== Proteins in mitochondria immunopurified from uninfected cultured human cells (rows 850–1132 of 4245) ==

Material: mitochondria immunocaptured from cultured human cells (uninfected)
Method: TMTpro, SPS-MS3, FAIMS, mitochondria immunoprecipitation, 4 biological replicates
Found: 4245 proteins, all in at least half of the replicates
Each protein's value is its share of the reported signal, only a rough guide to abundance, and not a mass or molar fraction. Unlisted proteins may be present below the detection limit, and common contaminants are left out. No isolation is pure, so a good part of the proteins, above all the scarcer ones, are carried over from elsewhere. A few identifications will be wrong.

rank	gene	accession	name	share (%)
850	RPS15	P62841	Small ribosomal subunit protein uS19	0.02
851	DNLZ	Q5SXM8	DNL-type zinc finger protein	0.02
852	CEP250	Q9BV73	Centrosome-associated protein CEP250	0.02
853	RPS29	P62273	Small ribosomal subunit protein uS14	0.02
854	TRNT1	Q96Q11	CCA tRNA nucleotidyltransferase 1, mitochondrial	0.02
855	PRDX1	Q06830	Peroxiredoxin-1	0.02
856	MRPL48	Q96GC5	Large ribosomal subunit protein mL48	0.02
857	GHITM	Q9H3K2	Growth hormone-inducible transmembrane protein	0.02
858	CDK13	Q14004	Cyclin-dependent kinase 13	0.02
859	AATF	Q9NY61	Protein AATF	0.02
860	TRIM28	Q13263	Transcription intermediary factor 1-beta	0.019
861	DNAJC3	Q13217	DnaJ homolog subfamily C member 3	0.019
862	MTERF3	Q96E29	Transcription termination factor 3, mitochondrial	0.019
863	NFX1	Q12986	Transcriptional repressor NF-X1	0.019
864	CMSS1	Q9BQ75	Protein CMSS1	0.019
865	COX6B1	P14854	Cytochrome c oxidase subunit 6B1	0.019
866	ALAS1	P13196	5-aminolevulinate synthase, non-specific, mitochondrial	0.019
867	PDCD4	Q53EL6	Programmed cell death protein 4	0.019
868	RPL7A	P62424	Large ribosomal subunit protein eL8	0.019
869	ELAVL1	Q15717	ELAV-like protein 1	0.019
870	BAG2	O95816	BAG family molecular chaperone regulator 2	0.019
871	TIMM10B	Q9Y5J6	Mitochondrial import inner membrane translocase subunit Tim10 B	0.019
872	IQGAP1	P46940	Ras GTPase-activating-like protein IQGAP1	0.019
873	RSL1D1	O76021	Ribosomal L1 domain-containing protein 1	0.019
874	CHAMP1	Q96JM3	Chromosome alignment-maintaining phosphoprotein 1	0.019
875	SCAF1	Q9H7N4	Splicing factor, arginine/serine-rich 19	0.019
876	RALA	P11233	Ras-related protein Ral-A	0.019
877	DHX37	Q8IY37	Probable ATP-dependent RNA helicase DHX37	0.019
878	SDF4	Q9BRK5	45 kDa calcium-binding protein	0.019
879	MUC13	Q9H3R2	Mucin-13	0.019
880	UQCC3	Q6UW78	Ubiquinol-cytochrome-c reductase complex assembly factor 3	0.019
881	P3H1	Q32P28	Prolyl 3-hydroxylase 1	0.019
882	PAK1IP1	Q9NWT1	p21-activated protein kinase-interacting protein 1	0.019
883	EEF2	P13639	Elongation factor 2	0.019
884	SNAP29	O95721	Synaptosomal-associated protein 29	0.019
885	LSG1	Q9H089	Large subunit GTPase 1 homolog	0.019
886	EFTUD2	Q15029	116 kDa U5 small nuclear ribonucleoprotein component	0.018
887	ANKLE2	Q86XL3	Ankyrin repeat and LEM domain-containing protein 2	0.018
888	RCC2	Q9P258	Protein RCC2	0.018
889	TXNRD2	Q9NNW7	Thioredoxin reductase 2, mitochondrial	0.018
890	SMC3	Q9UQE7	Structural maintenance of chromosomes protein 3	0.018
891	BNIP1	Q12981	Vesicle transport protein SEC20	0.018
892	GNL3	Q9BVP2	Guanine nucleotide-binding protein-like 3	0.018
893	SND1	Q7KZF4	Staphylococcal nuclease domain-containing protein 1	0.018
894	OXNAD1	Q96HP4	Oxidoreductase NAD-binding domain-containing protein 1	0.018
895	PHF10	Q8WUB8	PHD finger protein 10	0.018
896	RPS27A	P62979	Ubiquitin-ribosomal protein eS31 fusion protein	0.018
897	CDC42	P60953	Cell division control protein 42 homolog	0.018
898	RPL3	P39023	Large ribosomal subunit protein uL3	0.018
899	SCCPDH	Q8NBX0	Saccharopine dehydrogenase-like oxidoreductase	0.018
900	APMAP	Q9HDC9	Adipocyte plasma membrane-associated protein	0.018
901	NDUFAF1	Q9Y375	Complex I intermediate-associated protein 30, mitochondrial	0.018
902	MRPS15	P82914	Small ribosomal subunit protein uS15m	0.018
903	MACF1	Q9UPN3	Microtubule-actin cross-linking factor 1, isoforms 1/2/3/4/5	0.018
904	IK	Q13123	Protein Red	0.018
905	RBBP7	Q16576	Histone-binding protein RBBP7	0.018
906	IBA57	Q5T440	Iron-sulfur cluster assembly factor IBA57, mitochondrial	0.018
907	LGALS1	P09382	Galectin-1	0.018
908	TMEM126B	Q8IUX1	Complex I assembly factor TMEM126B, mitochondrial	0.018
909	PRRC2A	P48634	Protein PRRC2A	0.018
910	KIAA1191	Q96A73	Putative monooxygenase p33MONOX	0.018
911	HACL1	Q9UJ83	2-hydroxyacyl-CoA lyase 1	0.017
912	RAB5B	P61020	Ras-related protein Rab-5B	0.017
913	EMC2	Q15006	ER membrane protein complex subunit 2	0.017
914	CIR1	Q86X95	Corepressor interacting with RBPJ 1	0.017
915	XPNPEP3	Q9NQH7	Xaa-Pro aminopeptidase 3	0.017
916	HNRNPA3	P51991	Heterogeneous nuclear ribonucleoprotein A3	0.017
917	PDE12	Q6L8Q7	2',5'-phosphodiesterase 12	0.017
918	NHP2	Q9NX24	H/ACA ribonucleoprotein complex subunit 2	0.017
919	ANKRD26	Q9UPS8	Ankyrin repeat domain-containing protein 26	0.017
920	HSP90AA1	P07900	Heat shock protein HSP 90-alpha	0.017
921	PIGBOS1	A0A0B4J2F0	Protein PIGBOS1	0.017
922	REXO2	Q9Y3B8	Oligoribonuclease, mitochondrial	0.017
923	KLF16	Q9BXK1	Krueppel-like factor 16	0.017
924	PPA1	Q15181	Inorganic pyrophosphatase	0.017
925	LMO7	Q8WWI1	LIM domain only protein 7	0.017
926	THNSL1	Q8IYQ7	Threonine synthase-like 1	0.017
927	PDIA5	Q14554	Protein disulfide-isomerase A5	0.017
928	M0QYT0	M0QYT0	RRM domain-containing protein	0.017
929	GATB	O75879	Glutamyl-tRNA(Gln) amidotransferase subunit B, mitochondrial	0.017
930	ESCO2	Q56NI9	N-acetyltransferase ESCO2	0.017
931	SELENOO	Q9BVL4	Protein adenylyltransferase SelO, mitochondrial	0.017
932	IMP3	Q9NV31	U3 small nucleolar ribonucleoprotein protein IMP3	0.017
933	RPLP2	P05387	Large ribosomal subunit protein P2	0.017
934	POLR1E	Q9GZS1	DNA-directed RNA polymerase I subunit RPA49	0.017
935	ATXN2L	Q8WWM7	Ataxin-2-like protein	0.017
936	CEP295	Q9C0D2	Centrosomal protein of 295 kDa	0.017
937	NDUFB8	O95169	NADH dehydrogenase [ubiquinone] 1 beta subcomplex subunit 8, mitochondrial	0.017
938	RPS9	P46781	Small ribosomal subunit protein uS4	0.017
939	LIAS	O43766	Lipoyl synthase, mitochondrial	0.017
940	SRRM2	Q9UQ35	Serine/arginine repetitive matrix protein 2	0.016
941	SIRT5	Q9NXA8	NAD-dependent protein deacylase sirtuin-5, mitochondrial	0.016
942	HSPB1	P04792	Heat shock protein beta-1	0.016
943	KHDRBS1	Q07666	KH domain-containing, RNA-binding, signal transduction-associated protein 1	0.016
944	RCC1L	Q96I51	RCC1-like G exchanging factor-like protein	0.016
945	BCAP31	P51572	B-cell receptor-associated protein 31	0.016
946	MCAM	P43121	Cell surface glycoprotein MUC18	0.016
947	FAF1	Q9UNN5	FAS-associated factor 1	0.016
948	CHDH	Q8NE62	Choline dehydrogenase, mitochondrial	0.016
949	MTARC1	Q5VT66	Mitochondrial amidoxime-reducing component 1	0.016
950	SF1	Q15637	Splicing factor 1	0.016
951	POLDIP3	Q9BY77	Polymerase delta-interacting protein 3	0.016
952	CBX8	Q9HC52	Chromobox protein homolog 8	0.016
953	EMC7	Q9NPA0	Endoplasmic reticulum membrane protein complex subunit 7	0.016
954	ZNF638	Q14966	Zinc finger protein 638	0.016
955	NKAP	Q8N5F7	NF-kappa-B-activating protein	0.016
956	EPB41L2	O43491	Band 4.1-like protein 2	0.016
957	RPL34	P49207	Large ribosomal subunit protein eL34	0.016
958	LDHB	P07195	L-lactate dehydrogenase B chain	0.016
959	NDUFB1	O75438	NADH dehydrogenase [ubiquinone] 1 beta subcomplex subunit 1	0.016
960	NSF	P46459	Vesicle-fusing ATPase	0.016
961	ACOX1	Q15067	Peroxisomal acyl-coenzyme A oxidase 1	0.016
962	TRIT1	Q9H3H1	tRNA dimethylallyltransferase	0.016
963	PHC2	Q8IXK0	Polyhomeotic-like protein 2	0.016
964	POLG	P54098	DNA polymerase subunit gamma-1	0.016
965	NUFIP1	Q9UHK0	FMR1-interacting protein NUFIP1	0.016
966	NDUFB5	O43674	NADH dehydrogenase [ubiquinone] 1 beta subcomplex subunit 5, mitochondrial	0.016
967	DBN1	Q16643	Drebrin	0.016
968	BOP1	Q14137	Ribosome biogenesis protein BOP1	0.016
969	PTRHD1	Q6GMV3	Putative peptidyl-tRNA hydrolase PTRHD1	0.016
970	FLNB	O75369	Filamin-B	0.016
971	SMARCA4	P51532	SWI/SNF-related matrix-associated actin-dependent regulator of chromatin subfamily A member 4	0.016
972	SELENOH	Q8IZQ5	Selenoprotein H	0.016
973	MACROH2A1	O75367	Core histone macro-H2A.1	0.016
974	ACSF3	Q4G176	Malonate--CoA ligase ACSF3, mitochondrial	0.016
975	DDX52	Q9Y2R4	Probable ATP-dependent RNA helicase DDX52	0.015
976	CUTA	O60888	Protein CutA	0.015
977	EIF2S3/EIF2S3B	P41091	Eukaryotic translation initiation factor 2 subunit 3	0.015
978	FOXRED1	Q96CU9	FAD-dependent oxidoreductase domain-containing protein 1	0.015
979	GK/GK3	P32189	Glycerol kinase	0.015
980	SGO2	Q562F6	Shugoshin 2	0.015
981	DAG1	Q14118	Dystroglycan 1	0.015
982	SPR	P35270	Sepiapterin reductase	0.015
983	MCL1	Q07820	Induced myeloid leukemia cell differentiation protein Mcl-1	0.015
984	GOLGA5	Q8TBA6	Golgin subfamily A member 5	0.015
985	NAP1L1	P55209	Nucleosome assembly protein 1-like 1	0.015
986	QTRT2	Q9H974	Queuine tRNA-ribosyltransferase accessory subunit 2	0.015
987	ESYT1	Q9BSJ8	Extended synaptotagmin-1	0.015
988	RPL14	P50914	Large ribosomal subunit protein eL14	0.015
989	IMP4	Q96G21	U3 small nucleolar ribonucleoprotein protein IMP4	0.015
990	KIF23	Q02241	Kinesin-like protein KIF23	0.015
991	HSCB	Q8IWL3	Iron-sulfur cluster co-chaperone protein HscB	0.015
992	GPX8	Q8TED1	Probable glutathione peroxidase 8	0.015
993	HTATIP2	Q9BUP3	Protein HTATIP2	0.015
994	NSUN2	Q08J23	RNA cytosine C(5)-methyltransferase NSUN2	0.015
995	SCAMP2	O15127	Secretory carrier-associated membrane protein 2	0.015
996	MTFR1L	Q9H019	Mitochondrial fission regulator 1-like	0.015
997	NCLN	Q969V3	BOS complex subunit NCLN	0.015
998	LYAR	Q9NX58	Cell growth-regulating nucleolar protein	0.015
999	STIM1	Q13586	Stromal interaction molecule 1	0.015
1000	ACBD5	Q5T8D3	Acyl-CoA-binding domain-containing protein 5	0.015
1001	RDH13	Q8NBN7	Retinol dehydrogenase 13	0.015
1002	ABCB10	Q9NRK6	ATP-binding cassette sub-family B member 10, mitochondrial	0.015
1003	KPNB1	Q14974	Importin subunit beta-1	0.014
1004	GTPBP4	Q9BZE4	GTP-binding protein 4	0.014
1005	ACSF2	Q96CM8	Medium-chain acyl-CoA ligase ACSF2, mitochondrial	0.014
1006	TMEM126A	Q9H061	Transmembrane protein 126A	0.014
1007	HEBP1	Q9NRV9	Heme-binding protein 1	0.014
1008	NDUFAF7	Q7L592	Protein arginine methyltransferase NDUFAF7, mitochondrial	0.014
1009	TPD52L2	O43399	Tumor protein D54	0.014
1010	IDH3G	P51553	Isocitrate dehydrogenase [NAD] subunit gamma, mitochondrial	0.014
1011	CHTOP	Q9Y3Y2	Chromatin target of PRMT1 protein	0.014
1012	TYSND1	Q2T9J0	Peroxisomal leader peptide-processing protease	0.014
1013	RPL36AL	Q969Q0	Ribosomal protein eL42-like	0.014
1014	COQ5	Q5HYK3	2-methoxy-6-polyprenyl-1,4-benzoquinol methylase, mitochondrial	0.014
1015	ECSIT	Q9BQ95	Evolutionarily conserved signaling intermediate in Toll pathway, mitochondrial	0.014
1016	G6PD	P11413	Glucose-6-phosphate 1-dehydrogenase	0.014
1017	TOP2A	P11388	DNA topoisomerase 2-alpha	0.014
1018	TIMM29	Q9BSF4	Mitochondrial import inner membrane translocase subunit Tim29	0.014
1019	H2AZ2/H2AZ1	Q71UI9	Histone H2A.V	0.014
1020	MYH3	P11055	Myosin-3	0.014
1021	NDUFS2	O75306	NADH dehydrogenase [ubiquinone] iron-sulfur protein 2, mitochondrial	0.014
1022	SFXN2	Q96NB2	Sideroflexin-2	0.014
1023	GLRX2	Q9NS18	Glutaredoxin-2, mitochondrial	0.014
1024	RAB24	Q969Q5	Ras-related protein Rab-24	0.014
1025	AUH	Q13825	Methylglutaconyl-CoA hydratase, mitochondrial	0.014
1026	FKBP14	Q9NWM8	Peptidyl-prolyl cis-trans isomerase FKBP14	0.014
1027	NME6	O75414	Nucleoside diphosphate kinase 6	0.014
1028	OTUD3	Q5T2D3	OTU domain-containing protein 3	0.014
1029	ACOX3	O15254	Peroxisomal acyl-coenzyme A oxidase 3	0.014
1030	TRMU	O75648	Mitochondrial tRNA-specific 2-thiouridylase 1	0.014
1031	HNRNPH3	P31942	Heterogeneous nuclear ribonucleoprotein H3	0.014
1032	PDSS2	Q86YH6	All trans-polyprenyl-diphosphate synthase PDSS2	0.014
1033	TTC19	Q6DKK2	Tetratricopeptide repeat protein 19, mitochondrial	0.014
1034	COQ6	Q9Y2Z9	Ubiquinone biosynthesis monooxygenase COQ6, mitochondrial	0.014
1035	SNRNP200	O75643	U5 small nuclear ribonucleoprotein 200 kDa helicase	0.014
1036	SMIM20	Q8N5G0	Small integral membrane protein 20	0.014
1037	MRPS17	Q9Y2R5	Small ribosomal subunit protein uS17m	0.014
1038	TFB2M	Q9H5Q4	Dimethyladenosine transferase 2, mitochondrial	0.014
1039	ANXA2/ANXA2P2	P07355	Annexin A2	0.014
1040	CEP57L1	Q8IYX8	Centrosomal protein CEP57L1	0.013
1041	DLG5	Q8TDM6	Disks large homolog 5	0.013
1042	COQ3	Q9NZJ6	Ubiquinone biosynthesis O-methyltransferase, mitochondrial	0.013
1043	CDCA8	Q53HL2	Borealin	0.013
1044	FKBP9	O95302	Peptidyl-prolyl cis-trans isomerase FKBP9	0.013
1045	GATAD2B	Q8WXI9	Transcriptional repressor p66-beta	0.013
1046	ZC3HAV1	Q7Z2W4	Zinc finger CCCH-type antiviral protein 1	0.013
1047	CEP41	Q9BYV8	Centrosomal protein of 41 kDa	0.013
1048	NUP50	Q9UKX7	Nuclear pore complex protein Nup50	0.013
1049	HIBADH	P31937	3-hydroxyisobutyrate dehydrogenase, mitochondrial	0.013
1050	DUS2	Q9NX74	tRNA-dihydrouridine(20) synthase [NAD(P)+]-like	0.013
1051	TAF10	Q12962	Transcription initiation factor TFIID subunit 10	0.013
1052	L2HGDH	Q9H9P8	L-2-hydroxyglutarate dehydrogenase, mitochondrial	0.013
1053	ELOF1	P60002	Transcription elongation factor 1 homolog	0.013
1054	RBIS	Q8N0T1	Ribosomal biogenesis factor	0.013
1055	DNAJA1	P31689	DnaJ homolog subfamily A member 1	0.013
1056	MOGS	Q13724	Mannosyl-oligosaccharide glucosidase	0.013
1057	TMCO1	Q9UM00	Calcium load-activated calcium channel	0.013
1058	SNRPD2	P62316	Small nuclear ribonucleoprotein Sm D2	0.013
1059	FAM185A	Q8N0U4	Protein FAM185A	0.013
1060	MSRA	Q9UJ68	Mitochondrial peptide methionine sulfoxide reductase	0.013
1061	RAB14	P61106	Ras-related protein Rab-14	0.013
1062	CEP170	Q5SW79	Centrosomal protein of 170 kDa	0.013
1063	AGK	Q53H12	Acylglycerol kinase, mitochondrial	0.013
1064	SLC7A5	Q01650	Large neutral amino acids transporter small subunit 1	0.013
1065	BYSL	Q13895	Bystin	0.013
1066	DNTTIP1	Q9H147	Deoxynucleotidyltransferase terminal-interacting protein 1	0.013
1067	RBM28	Q9NW13	RNA-binding protein 28	0.013
1068	EXOG	Q9Y2C4	Nuclease EXOG, mitochondrial	0.013
1069	C15orf40	Q8WUR7	UPF0235 protein C15orf40	0.013
1070	WDR83	Q9BRX9	WD repeat domain-containing protein 83	0.013
1071	RIOK2	Q9BVS4	Serine/threonine-protein kinase RIO2	0.013
1072	EIF4B	P23588	Eukaryotic translation initiation factor 4B	0.013
1073	WDR46	O15213	WD repeat-containing protein 46	0.013
1074	MAGED2	Q9UNF1	Melanoma-associated antigen D2	0.013
1075	DUSP11	O75319	RNA/RNP complex-1-interacting phosphatase	0.013
1076	SRPRB	Q9Y5M8	Signal recognition particle receptor subunit beta	0.013
1077	SCRIB	Q14160	Protein scribble homolog	0.013
1078	ARHGEF2	Q92974	Rho guanine nucleotide exchange factor 2	0.013
1079	SLC25A12	O75746	Electrogenic aspartate/glutamate antiporter SLC25A12, mitochondrial	0.013
1080	BPTF	Q12830	Nucleosome-remodeling factor subunit BPTF	0.013
1081	ALYREF	E9PB61	Aly/REF export factor	0.013
1082	NOP2	P46087	28S rRNA (cytosine(4447)-C(5))-methyltransferase	0.013
1083	ENO1	P06733	Alpha-enolase	0.013
1084	ARFGAP1	Q8N6T3	ADP-ribosylation factor GTPase-activating protein 1	0.013
1085	PLOD2	O00469	Procollagen-lysine,2-oxoglutarate 5-dioxygenase 2	0.012
1086	LACTB2	Q53H82	Endoribonuclease LACTB2	0.012
1087	PHRF1	Q9P1Y6	PHD and RING finger domain-containing protein 1	0.012
1088	TPM4	P67936	Tropomyosin alpha-4 chain	0.012
1089	SREK1IP1	Q8N9Q2	Protein SREK1IP1	0.012
1090	MAIP1	Q8WWC4	m-AAA protease-interacting protein 1, mitochondrial	0.012
1091	DCAF13	Q9NV06	DDB1- and CUL4-associated factor 13	0.012
1092	ARHGAP11A	Q6P4F7	Rho GTPase-activating protein 11A	0.012
1093	NDUFC2/NDUFC2-KCTD14	O95298	NADH dehydrogenase [ubiquinone] 1 subunit C2	0.012
1094	TBRG4	Q969Z0	FAST kinase domain-containing protein 4	0.012
1095	CDC6	Q99741	Cell division control protein 6 homolog	0.012
1096	SPOUT1	Q5T280	28S rRNA (uridine-N(3))-methyltransferase	0.012
1097	ESF1	Q9H501	ESF1 homolog	0.012
1098	SSR4	P51571	Translocon-associated protein subunit delta	0.012
1099	NES	P48681	Nestin	0.012
1100	FLOT1	O75955	Flotillin-1	0.012
1101	FAM3C	Q92520	Protein FAM3C	0.012
1102	PDCD5	O14737	Programmed cell death protein 5	0.012
1103	CRAT	P43155	Carnitine O-acetyltransferase	0.012
1104	SURF6	O75683	Surfeit locus protein 6	0.012
1105	SLTM	Q9NWH9	SAFB-like transcription modulator	0.012
1106	GOLGA3	Q08378	Golgin subfamily A member 3	0.012
1107	NIPSNAP3A	Q9UFN0	Protein NipSnap homolog 3A	0.012
1108	COX17	Q14061	Cytochrome c oxidase copper chaperone	0.012
1109	MTX3	Q5HYI7	Metaxin-3	0.012
1110	MT-ATP8	P03928	ATP synthase F(0) complex subunit 8	0.012
1111	DCXR	Q7Z4W1	L-xylulose reductase	0.012
1112	UFL1	O94874	E3 UFM1-protein ligase 1	0.012
1113	ABCF2	Q9UG63	ATP-binding cassette sub-family F member 2	0.012
1114	ARHGEF40	Q8TER5	Rho guanine nucleotide exchange factor 40	0.012
1115	TMED7	Q9Y3B3	Transmembrane emp24 domain-containing protein 7	0.012
1116	TMOD3	Q9NYL9	Tropomodulin-3	0.012
1117	HMGCL	P35914	Hydroxymethylglutaryl-CoA lyase, mitochondrial	0.012
1118	SF3A1	Q15459	Splicing factor 3A subunit 1	0.012
1119	CDH2	P19022	Cadherin-2	0.012
1120	BUD31	P41223	Protein BUD31 homolog	0.012
1121	MTCH1	Q9NZJ7	Mitochondrial carrier homolog 1	0.012
1122	SMARCC1	Q92922	SWI/SNF complex subunit SMARCC1	0.012
1123	PPHLN1	Q8NEY8	Periphilin-1	0.012
1124	SLX4	Q8IY92	Structure-specific endonuclease subunit SLX4	0.012
1125	VEZF1	Q14119	Vascular endothelial zinc finger 1	0.012
1126	ZNF787	Q6DD87	Zinc finger protein 787	0.012
1127	LYPLA1	O75608	Acyl-protein thioesterase 1	0.012
1128	LSM4	Q9Y4Z0	U6 snRNA-associated Sm-like protein LSm4	0.012
1129	RPN2	P04844	Dolichyl-diphosphooligosaccharide--protein glycosyltransferase subunit 2	0.012
1130	GNB1	P62873	Guanine nucleotide-binding protein G(I)/G(S)/G(T) subunit beta-1	0.012
1131	CISD1	Q9NZ45	CDGSH iron-sulfur domain-containing protein 1	0.012
1132	MRPS27	Q92552	Small ribosomal subunit protein mS27	0.012